## Equus caballus PPP1CA (Serine/threonine-protein phosphatase) [F6R8R0]

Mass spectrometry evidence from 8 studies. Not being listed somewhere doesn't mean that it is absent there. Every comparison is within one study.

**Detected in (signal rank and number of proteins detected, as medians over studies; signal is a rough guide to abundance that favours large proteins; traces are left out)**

• myofibroblasts  #210 of 3200 (1 study)
• synovial fluid  #310 of 670 (1 study)
• common digital extensor tendon  #900 of 3800 (1 study)
• superficial digital flexor tendon  #1000 of 4600 (1 study)
• deep digital flexor tendon  #1300 of 3900 (1 study)
• right atrium  #1300 of 3900 (2 studies, 470 to 2200)
• left ventricle  #1300 of 3600 (2 studies, 410 to 2200)
• endometrium  #1100 of 2000 (1 study)
• articular cartilage  #1700 of 3000 (1 study)
• left atrium  #1700 of 3100 (3 studies, 510 to 2100)
• right ventricle  #2300 of 4600 (1 study)

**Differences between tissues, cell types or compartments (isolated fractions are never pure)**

• deep digital flexor tendon vs common digital extensor tendon [Equus caballus]: 1.6× lower (n=19)